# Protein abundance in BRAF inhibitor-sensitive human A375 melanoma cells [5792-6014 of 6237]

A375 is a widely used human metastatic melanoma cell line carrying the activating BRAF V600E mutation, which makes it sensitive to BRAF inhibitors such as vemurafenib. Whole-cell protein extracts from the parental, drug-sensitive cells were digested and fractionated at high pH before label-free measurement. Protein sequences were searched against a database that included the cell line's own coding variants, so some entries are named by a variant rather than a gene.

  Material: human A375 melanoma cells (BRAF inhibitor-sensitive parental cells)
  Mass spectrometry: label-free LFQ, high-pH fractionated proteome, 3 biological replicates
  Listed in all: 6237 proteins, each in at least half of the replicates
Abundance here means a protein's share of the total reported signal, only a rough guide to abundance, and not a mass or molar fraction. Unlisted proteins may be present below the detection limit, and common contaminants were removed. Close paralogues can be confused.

  HMGXB4 HMG domain-containing protein 4 [Q9UGU5] — 0.83 ppm, seen in 2 of 3
  FABP7 Fatty acid-binding protein, brain [O15540] — 0.83 ppm, seen in 2 of 3
  CANT1 Soluble calcium-activated nucleotidase 1 [Q8WVQ1] — 0.83 ppm, seen in 2 of 3
  RMDN2 Regulator of microtubule dynamics protein 2 [Q96LZ7] — 0.83 ppm, seen in 2 of 3
  ING3 Inhibitor of growth protein 3 [Q9NXR8] — 0.83 ppm
  TBCEL Tubulin-specific chaperone cofactor E-like protein [Q5QJ74] — 0.83 ppm, seen in 2 of 3
  TRAF3IP1 TRAF3-interacting protein 1 [Q8TDR0] — 0.83 ppm
  TGFBRAP1 Transforming growth factor-beta receptor-associated protein 1 [Q8WUH2] — 0.83 ppm
  TRAPPC9 Trafficking protein particle complex subunit 9 [Q96Q05] — 0.82 ppm
  CENPO Centromere protein O [Q9BU64] — 0.82 ppm
  RBM18 Probable RNA-binding protein 18 [Q96H35] — 0.82 ppm
  UBTD2 Ubiquitin domain-containing protein 2 [Q8WUN7] — 0.82 ppm
  AEBP2 Zinc finger protein AEBP2 [Q6ZN18] — 0.82 ppm
  PXK PX domain-containing protein kinase-like protein [Q7Z7A4] — 0.82 ppm
  RAB2B Ras-related protein Rab-2B [Q8WUD1] — 0.82 ppm, seen in 2 of 3
  TCEA2 Transcription elongation factor A protein 2 [Q15560] — 0.82 ppm
  KLHL12 Kelch-like protein 12 [Q53G59] — 0.82 ppm, seen in 2 of 3
  EEF1AKMT2 EEF1A lysine methyltransferase 2 [Q5JPI9] — 0.81 ppm
  LTBP3 Latent-transforming growth factor beta-binding protein 3 [Q9NS15] — 0.81 ppm
  RAB29 Ras-related protein Rab-7L1 [O14966] — 0.81 ppm, seen in 2 of 3
  IPO13 Importin-13 [O94829] — 0.81 ppm, seen in 2 of 3
  PTEN Phosphatidylinositol 3,4,5-trisphosphate 3-phosphatase and dual-specificity protein phosphatase PTEN [P60484] — 0.81 ppm, seen in 2 of 3
  SNAPC1 snRNA-activating protein complex subunit 1 [Q16533] — 0.81 ppm, seen in 2 of 3
  NAAA N-acylethanolamine-hydrolyzing acid amidase [Q02083] — 0.81 ppm
  SPRED1 Sprouty-related, EVH1 domain-containing protein 1 [Q7Z699] — 0.81 ppm
  FDFT1 Squalene synthase [P37268] — 0.8 ppm
  RUSC1 AP-4 complex accessory subunit RUSC1 [Q9BVN2] — 0.8 ppm, seen in 2 of 3
  GSE1 Genetic suppressor element 1 [Q14687] — 0.8 ppm
  EPHA3 Ephrin type-A receptor 3 [P29320] — 0.8 ppm, seen in 2 of 3
  KATNAL1 Katanin p60 ATPase-containing subunit A-like 1 [Q9BW62] — 0.8 ppm, seen in 2 of 3
  SELENOH Selenoprotein H [Q8IZQ5] — 0.8 ppm, seen in 2 of 3
  PTTG2/PTTG1 Securin-2 [Q9NZH5] — 0.8 ppm, seen in 2 of 3
  NOL4L Nucleolar protein 4-like [Q96MY1] — 0.8 ppm, seen in 2 of 3
  PIGG GPI ethanolamine phosphate transferase 2, catalytic subunit [Q5H8A4] — 0.8 ppm
  PLEKHM2 Pleckstrin homology domain-containing family M member 2 [Q8IWE5] — 0.79 ppm
  TSEN54 tRNA-splicing endonuclease subunit Sen54 [Q7Z6J9] — 0.79 ppm, seen in 2 of 3
  ALKBH2 DNA oxidative demethylase ALKBH2 [Q6NS38] — 0.78 ppm
  FMOD Fibromodulin [Q06828] — 0.78 ppm
  ADGRL2 Adhesion G protein-coupled receptor L2 [O95490] — 0.78 ppm
  INPP5B Type II inositol 1,4,5-trisphosphate 5-phosphatase [P32019] — 0.78 ppm
  WEE1 Wee1-like protein kinase [P30291] — 0.78 ppm
  AHDC1 Transcription factor Gibbin [Q5TGY3] — 0.78 ppm, seen in 2 of 3
  CEP290 Centrosomal protein of 290 kDa [O15078] — 0.78 ppm, seen in 2 of 3
  DLG3 Disks large homolog 3 [Q92796] — 0.78 ppm
  DCP1B mRNA-decapping enzyme 1B [Q8IZD4] — 0.78 ppm, seen in 2 of 3
  TBC1D2B TBC1 domain family member 2B [Q9UPU7] — 0.78 ppm, seen in 2 of 3
  PAM Peptidyl-glycine alpha-amidating monooxygenase [P19021] — 0.78 ppm
  NME6 Nucleoside diphosphate kinase 6 [O75414] — 0.78 ppm, seen in 2 of 3
  AVEN Cell death regulator Aven [Q9NQS1] — 0.78 ppm, seen in 2 of 3
  RP9 Retinitis pigmentosa 9 protein [Q8TA86] — 0.77 ppm, seen in 2 of 3
  MIER2 Mesoderm induction early response protein 2 [Q8N344] — 0.77 ppm, seen in 2 of 3
  TK2 Thymidine kinase 2, mitochondrial [O00142] — 0.77 ppm
  STX3 Syntaxin-3 [Q13277] — 0.77 ppm
  TOMM40L Mitochondrial import receptor subunit TOM40B [Q969M1] — 0.77 ppm
  C1GALT1C1 C1GALT1-specific chaperone 1 [Q96EU7] — 0.76 ppm, seen in 2 of 3
  POP5 Ribonuclease P/MRP protein subunit POP5 [Q969H6] — 0.76 ppm
  YY1AP1 YY1-associated protein 1 [Q9H869] — 0.76 ppm
  NECTIN1 Nectin-1 [Q15223] — 0.76 ppm
  GLCE D-glucuronyl C5-epimerase [O94923] — 0.76 ppm
  SFT2D3 Vesicle transport protein SFT2C [Q587I9] — 0.76 ppm, seen in 2 of 3
  AEBP1 Adipocyte enhancer-binding protein 1 [Q8IUX7] — 0.76 ppm
  RHOF Rho-related GTP-binding protein RhoF [Q9HBH0] — 0.76 ppm
  ABCG2 Broad substrate specificity ATP-binding cassette transporter ABCG2 [Q9UNQ0] — 0.76 ppm, seen in 2 of 3
  RAB31 Ras-related protein Rab-31 [Q13636] — 0.76 ppm, seen in 2 of 3
  SLC16A3 Monocarboxylate transporter 4 [O15427] — 0.75 ppm
  PNMA8A Paraneoplastic antigen-like protein 8A [Q86V59] — 0.75 ppm, seen in 2 of 3
  MINDY3 Ubiquitin carboxyl-terminal hydrolase MINDY-3 [Q9H8M7] — 0.75 ppm, seen in 2 of 3
  METTL14 N(6)-adenosine-methyltransferase non-catalytic subunit METTL14 [Q9HCE5] — 0.75 ppm, seen in 2 of 3
  OIP5 Protein Mis18-beta [O43482] — 0.75 ppm, seen in 2 of 3
  MOB2 MOB kinase activator 2 [Q70IA6] — 0.75 ppm, seen in 2 of 3
  WDR20 WD repeat-containing protein 20 [Q8TBZ3] — 0.75 ppm
  VARS2 Valine--tRNA ligase, mitochondrial [Q5ST30] — 0.74 ppm
  ADAT1 tRNA-specific adenosine deaminase 1 [Q9BUB4] — 0.74 ppm
  PAFAH2 Platelet-activating factor acetylhydrolase 2, cytoplasmic [Q99487] — 0.74 ppm
  ATP13A3 Polyamine-transporting ATPase 13A3 [Q9H7F0] — 0.74 ppm, seen in 2 of 3
  CENPT Centromere protein T [Q96BT3] — 0.74 ppm, seen in 2 of 3
  FAM177A1 Protein FAM177A1 [Q8N128] — 0.74 ppm
  TAF12 Transcription initiation factor TFIID subunit 12 [Q16514] — 0.74 ppm, seen in 2 of 3
  AXIN1 Axin-1 [O15169] — 0.74 ppm
  INO80 Chromatin-remodeling ATPase INO80 [Q9ULG1] — 0.74 ppm
  HOXB4 Homeobox protein Hox-B4 [P17483] — 0.73 ppm, seen in 2 of 3
  MARF1 Meiosis regulator and mRNA stability factor 1 [Q9Y4F3] — 0.73 ppm, seen in 2 of 3
  CENPL Centromere protein L [Q8N0S6] — 0.73 ppm
  JADE2 E3 ubiquitin-protein ligase Jade-2 [Q9NQC1] — 0.73 ppm
  CHST11 Carbohydrate sulfotransferase 11 [Q9NPF2] — 0.73 ppm
  CLCC1 Chloride channel CLIC-like protein 1 [Q96S66] — 0.73 ppm
  MECR Enoyl-[acyl-carrier-protein] reductase, mitochondrial [Q9BV79] — 0.73 ppm, seen in 2 of 3
  NDRG2 Protein NDRG2 [Q9UN36] — 0.73 ppm
  ZBTB14 Zinc finger and BTB domain-containing protein 14 [O43829] — 0.73 ppm
  NR2C1 Nuclear receptor subfamily 2 group C member 1 [P13056] — 0.72 ppm
  MCUR1 Mitochondrial calcium uniporter regulator 1 [Q96AQ8] — 0.72 ppm, seen in 2 of 3
  ADAT3 Probable inactive tRNA-specific adenosine deaminase-like protein 3 [Q96EY9] — 0.72 ppm
  DVL3 Segment polarity protein dishevelled homolog DVL-3 [Q92997] — 0.72 ppm, seen in 2 of 3
  C5orf24 UPF0461 protein C5orf24 [Q7Z6I8] — 0.72 ppm, seen in 2 of 3
  CTSF Cathepsin F [Q9UBX1] — 0.72 ppm, seen in 2 of 3
  LRRC8D Volume-regulated anion channel subunit LRRC8D [Q7L1W4] — 0.72 ppm, seen in 2 of 3
  RAB3A Ras-related protein Rab-3A [P20336] — 0.71 ppm
  PPP2R2D Serine/threonine-protein phosphatase 2A 55 kDa regulatory subunit B delta isoform [Q66LE6] — 0.71 ppm, seen in 2 of 3
  NF2 Merlin [P35240] — 0.71 ppm, seen in 2 of 3
  MTMR12 Myotubularin-related protein 12 [Q9C0I1] — 0.71 ppm, seen in 2 of 3
  METTL5 rRNA N(6)-adenosine-methyltransferase METTL5 [Q9NRN9] — 0.71 ppm
  LPGAT1 Acyl-CoA:lysophosphatidylglycerol acyltransferase 1 [Q92604] — 0.7 ppm
  TAOK2 Serine/threonine-protein kinase TAO2 [Q9UL54] — 0.7 ppm, seen in 2 of 3
  ZNF22 Zinc finger protein 22 [P17026] — 0.7 ppm, seen in 2 of 3
  SNRK SNF-related serine/threonine-protein kinase [Q9NRH2] — 0.7 ppm
  ARL5B ADP-ribosylation factor-like protein 5B [Q96KC2] — 0.7 ppm
  POC1A POC1 centriolar protein homolog A [Q8NBT0] — 0.7 ppm, seen in 2 of 3
  FBXW2 F-box/WD repeat-containing protein 2 [Q9UKT8] — 0.7 ppm, seen in 2 of 3
  VWA8 von Willebrand factor A domain-containing protein 8 [A3KMH1] — 0.7 ppm
  ALDH1L2 Mitochondrial 10-formyltetrahydrofolate dehydrogenase [Q3SY69] — 0.7 ppm
  RBM48 RNA-binding protein 48 [Q5RL73] — 0.7 ppm, seen in 2 of 3
  CKAP2 Cytoskeleton-associated protein 2 [Q8WWK9] — 0.69 ppm
  KRIT1 Krev interaction trapped protein 1 [O00522] — 0.69 ppm
  RAB8B Ras-related protein Rab-8B [Q92930] — 0.69 ppm, seen in 2 of 3
  TMEM186 Transmembrane protein 186 [Q96B77] — 0.69 ppm
  PACC1 Proton-activated chloride channel [Q9H813] — 0.69 ppm, seen in 2 of 3
  CMTM7 CKLF-like MARVEL transmembrane domain-containing protein 7 [Q96FZ5] — 0.69 ppm
  XPA DNA repair protein complementing XP-A cells [P23025] — 0.69 ppm
  PPP3CB Serine/threonine-protein phosphatase 2B catalytic subunit beta isoform [P16298] — 0.69 ppm
  UBE2W Ubiquitin-conjugating enzyme E2 W [Q96B02] — 0.69 ppm
  NAB1 NGFI-A-binding protein 1 [Q13506] — 0.69 ppm, seen in 2 of 3
  EMSY BRCA2-interacting transcriptional repressor EMSY [Q7Z589] — 0.68 ppm
  TAF1B TATA box-binding protein-associated factor RNA polymerase I subunit B [Q53T94] — 0.68 ppm
  NECTIN3 Nectin-3 [Q9NQS3] — 0.68 ppm, seen in 2 of 3
  BDH2 Dehydrogenase/reductase SDR family member 6 [Q9BUT1] — 0.68 ppm, seen in 2 of 3
  GPR89A/GPR89B Golgi pH regulator A [B7ZAQ6] — 0.68 ppm, seen in 2 of 3
  FKBP7 Peptidyl-prolyl cis-trans isomerase FKBP7 [Q9Y680] — 0.68 ppm, seen in 2 of 3
  ANO10 Anoctamin-10 [Q9NW15] — 0.68 ppm
  WDSUB1 WD repeat, SAM and U-box domain-containing protein 1 [Q8N9V3] — 0.68 ppm
  PRRX1/PRRX2/SHOX2/… Paired mesoderm homeobox protein 1 [P54821] — 0.68 ppm, seen in 2 of 3
  GEN1 Flap endonuclease GEN homolog 1 [Q17RS7] — 0.68 ppm
  ARG2 Arginase-2, mitochondrial [P78540] — 0.67 ppm, seen in 2 of 3
  ISCA2 Iron-sulfur cluster assembly 2 homolog, mitochondrial [Q86U28] — 0.67 ppm, seen in 2 of 3
  ARFRP1 ADP-ribosylation factor-related protein 1 [Q13795] — 0.67 ppm, seen in 2 of 3
  STYX Serine/threonine/tyrosine-interacting protein [Q8WUJ0] — 0.67 ppm
  ARHGAP10 Rho GTPase-activating protein 10 [A1A4S6] — 0.67 ppm, seen in 2 of 3
  KIF16B Kinesin-like protein KIF16B [Q96L93] — 0.67 ppm, seen in 2 of 3
  BET1 BET1 homolog [O15155] — 0.67 ppm, seen in 2 of 3
  UQCC4 Ubiquinol-cytochrome c reductase complex assembly factor 4 [Q4G0I0] — 0.67 ppm
  MMP16 Matrix metalloproteinase-16 [P51512] — 0.66 ppm, seen in 2 of 3
  ABHD5 1-acylglycerol-3-phosphate O-acyltransferase ABHD5 [Q8WTS1] — 0.66 ppm
  ARL15 ADP-ribosylation factor-like protein 15 [Q9NXU5] — 0.66 ppm, seen in 2 of 3
  RAB11FIP2 Rab11 family-interacting protein 2 [Q7L804] — 0.66 ppm
  SAPCD2 Suppressor APC domain-containing protein 2 [Q86UD0] — 0.66 ppm
  LZTS2 Leucine zipper putative tumor suppressor 2 [Q9BRK4] — 0.66 ppm
  CLCN3 H(+)/Cl(-) exchange transporter 3 [P51790] — 0.66 ppm, seen in 2 of 3
  EXT2 Exostosin-2 [Q93063] — 0.66 ppm, seen in 2 of 3
  GXYLT1 Glucoside xylosyltransferase 1 [Q4G148] — 0.66 ppm, seen in 2 of 3
  ORC1 Origin recognition complex subunit 1 [Q13415] — 0.65 ppm
  DHRS7 Dehydrogenase/reductase SDR family member 7 [Q9Y394] — 0.65 ppm, seen in 2 of 3
  SPICE1 Spindle and centriole-associated protein 1 [Q8N0Z3] — 0.65 ppm
  HABP4 Intracellular hyaluronan-binding protein 4 [Q5JVS0] — 0.65 ppm, seen in 2 of 3
  SCAND1 SCAN domain-containing protein 1 [P57086] — 0.65 ppm, seen in 2 of 3
  JMJD1C Probable JmjC domain-containing histone demethylation protein 2C [Q15652] — 0.65 ppm, seen in 2 of 3
  DPY19L1 Protein C-mannosyl-transferase DPY19L1 [Q2PZI1] — 0.65 ppm, seen in 2 of 3
  ABCD1 ATP-binding cassette sub-family D member 1 [P33897] — 0.64 ppm
  FEZ2 Fasciculation and elongation protein zeta-2 [Q9UHY8] — 0.64 ppm
  PLAAT3 Phospholipase A and acyltransferase 3 [P53816] — 0.64 ppm, seen in 2 of 3
  MFGE8 Lactadherin [Q08431] — 0.64 ppm
  ENDOG Endonuclease G, mitochondrial [Q14249] — 0.64 ppm, seen in 2 of 3
  LDAH Lipid droplet-associated hydrolase [Q9H6V9] — 0.64 ppm, seen in 2 of 3
  LIAS Lipoyl synthase, mitochondrial [O43766] — 0.64 ppm
  PLEKHG5 Pleckstrin homology domain-containing family G member 5 [O94827] — 0.63 ppm, seen in 2 of 3
  SPEG Striated muscle preferentially expressed protein kinase [Q15772] — 0.63 ppm, seen in 2 of 3
  AGGF1 Angiogenic factor with G patch and FHA domains 1 [Q8N302] — 0.62 ppm, seen in 2 of 3
  UPRT Uracil phosphoribosyltransferase homolog [Q96BW1] — 0.62 ppm, seen in 2 of 3
  VRK3 Serine/threonine-protein kinase VRK3 [Q8IV63] — 0.62 ppm
  CDC42EP1 Cdc42 effector protein 1 [Q00587] — 0.62 ppm
  PLEKHA4 Pleckstrin homology domain-containing family A member 4 [Q9H4M7] — 0.62 ppm, seen in 2 of 3
  UCK1 Uridine-cytidine kinase 1 [Q9HA47] — 0.62 ppm, seen in 2 of 3
  VMA22 Vacuolar ATPase assembly protein VMA22 [Q96NT0] — 0.62 ppm, seen in 2 of 3
  TTYH3 Protein tweety homolog 3 [Q9C0H2] — 0.62 ppm
  SUSD2 Sushi domain-containing protein 2 [Q9UGT4] — 0.62 ppm, seen in 2 of 3
  CCDC91 Coiled-coil domain-containing protein 91 [Q7Z6B0] — 0.61 ppm, seen in 2 of 3
  BAD Bcl2-associated agonist of cell death [Q92934] — 0.61 ppm, seen in 2 of 3
  MRGBP MRG/MORF4L-binding protein [Q9NV56] — 0.61 ppm
  PIGO GPI ethanolamine phosphate transferase 3, catalytic subunit [Q8TEQ8] — 0.61 ppm, seen in 2 of 3
  USP40 Ubiquitin carboxyl-terminal hydrolase 40 [Q9NVE5] — 0.6 ppm, seen in 2 of 3
  KMT2A Histone-lysine N-methyltransferase 2A [Q03164] — 0.6 ppm
  ERCC6 DNA excision repair protein ERCC-6 [Q03468] — 0.6 ppm
  ENSP00000353010_p.I1567T — 0.6 ppm
  RAP2B Ras-related protein Rap-2b [P61225] — 0.6 ppm, seen in 2 of 3
  INPP4A Inositol polyphosphate-4-phosphatase type I A [Q96PE3] — 0.6 ppm
  NAA11 N-alpha-acetyltransferase 11 [Q9BSU3] — 0.6 ppm, seen in 2 of 3
  RAB24 Ras-related protein Rab-24 [Q969Q5] — 0.6 ppm, seen in 2 of 3
  KIF3C Kinesin-like protein KIF3C [O14782] — 0.6 ppm
  TEDC1 Tubulin epsilon and delta complex protein 1 [Q86SX3] — 0.6 ppm, seen in 2 of 3
  ITPKB Inositol-trisphosphate 3-kinase B [P27987] — 0.6 ppm, seen in 2 of 3
  SLC35A2 UDP-galactose translocator [P78381] — 0.6 ppm, seen in 2 of 3
  JMJD4 2-oxoglutarate and iron-dependent oxygenase JMJD4 [Q9H9V9] — 0.59 ppm, seen in 2 of 3
  DR1 Protein Dr1 [Q01658] — 0.59 ppm, seen in 2 of 3
  NRIP1 Nuclear receptor-interacting protein 1 [P48552] — 0.59 ppm, seen in 2 of 3
  IFT172 Intraflagellar transport protein 172 homolog [Q9UG01] — 0.59 ppm
  PTDSS1 Phosphatidylserine synthase 1 [P48651] — 0.59 ppm, seen in 2 of 3
  TOPORS E3 ubiquitin-protein ligase Topors [Q9NS56] — 0.59 ppm, seen in 2 of 3
  SOX13 Transcription factor SOX-13 [Q9UN79] — 0.58 ppm, seen in 2 of 3
  BRAF Serine/threonine-protein kinase B-raf [P15056] — 0.58 ppm, seen in 2 of 3
  RYBP RING1 and YY1-binding protein [Q8N488] — 0.58 ppm
  CENPQ Centromere protein Q [Q7L2Z9] — 0.58 ppm, seen in 2 of 3
  FAAP100 Fanconi anemia core complex-associated protein 100 [Q0VG06] — 0.57 ppm, seen in 2 of 3
  MOSPD2 Motile sperm domain-containing protein 2 [Q8NHP6] — 0.57 ppm, seen in 2 of 3
  DIPK2A Divergent protein kinase domain 2A [Q8NDZ4] — 0.57 ppm, seen in 2 of 3
  TINAGL1 Tubulointerstitial nephritis antigen-like [Q9GZM7] — 0.56 ppm, seen in 2 of 3
  BMP2K BMP-2-inducible protein kinase [Q9NSY1] — 0.56 ppm
  TUBB1 Tubulin beta-1 chain [Q9H4B7] — 0.56 ppm, seen in 2 of 3
  ZCCHC7 Zinc finger CCHC domain-containing protein 7 [Q8N3Z6] — 0.56 ppm, seen in 2 of 3
  TERF1 Telomeric repeat-binding factor 1 [P54274] — 0.56 ppm
  DTWD2 tRNA-uridine aminocarboxypropyltransferase 2 [Q8NBA8] — 0.56 ppm, seen in 2 of 3
  NBR1 Next to BRCA1 gene 1 protein [Q14596] — 0.56 ppm, seen in 2 of 3
  EMB Embigin [Q6PCB8] — 0.56 ppm, seen in 2 of 3
  ALAS1 5-aminolevulinate synthase, non-specific, mitochondrial [P13196] — 0.55 ppm, seen in 2 of 3
  MSRB3 Methionine-R-sulfoxide reductase B3 [Q8IXL7] — 0.55 ppm
  PTX3 Pentraxin-related protein PTX3 [P26022] — 0.55 ppm
  ESCO2 N-acetyltransferase ESCO2 [Q56NI9] — 0.55 ppm
  ADPRH ADP-ribosylhydrolase ARH1 [P54922] — 0.55 ppm
  CALCOCO1 Calcium-binding and coiled-coil domain-containing protein 1 [Q9P1Z2] — 0.55 ppm
  KDM4C Lysine-specific demethylase 4C [Q9H3R0] — 0.55 ppm
  VHL von Hippel-Lindau disease tumor suppressor [P40337] — 0.55 ppm, seen in 2 of 3
  VPS37C Vacuolar protein sorting-associated protein 37C [A5D8V6] — 0.55 ppm, seen in 2 of 3
  PICK1 PRKCA-binding protein [Q9NRD5] — 0.54 ppm, seen in 2 of 3
  GLUL Glutamine synthetase [P15104] — 0.54 ppm, seen in 2 of 3
  ZBTB7B Zinc finger and BTB domain-containing protein 7B [O15156] — 0.54 ppm
  TCHP Trichoplein keratin filament-binding protein [Q9BT92] — 0.54 ppm, seen in 2 of 3